# snrpe Small nuclear ribonucleoprotein E in Danio rerio [Q7ZUG0]

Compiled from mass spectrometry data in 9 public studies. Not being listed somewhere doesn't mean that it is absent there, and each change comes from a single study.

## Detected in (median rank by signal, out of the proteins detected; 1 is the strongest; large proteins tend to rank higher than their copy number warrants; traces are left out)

* endothelial cells: rank 140 of 2000 (1 study)
* retina: rank 340 of 1300 (1 study)
* PAC2 cells: rank 770 of 6400 (1 study)
* embryo: rank 1300 of 5700 (2 studies, 380 to 2100)
* larva: rank 1300 of 6000 (1 study)
* larval trunk: rank 2200 of 5700 (1 study)
* atrium: rank 2300 of 5300 (1 study)
* liver: rank 3600 of 5200 (1 study)